# Aedes aegypti WD_REPEATS_REGION domain-containing protein (5564513)

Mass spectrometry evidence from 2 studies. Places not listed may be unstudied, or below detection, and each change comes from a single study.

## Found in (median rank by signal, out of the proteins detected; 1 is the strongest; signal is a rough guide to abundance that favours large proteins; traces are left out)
  Aag-2 cells (Aedes aegypti with Chikungunya virus) [#400 of 1300 (1 study)]
  Aag-2 cells [#430 of 1400 (1 study)]
  testis (Aedes aegypti with Wolbachia pipientis) [#1400 of 2400 (1 study)]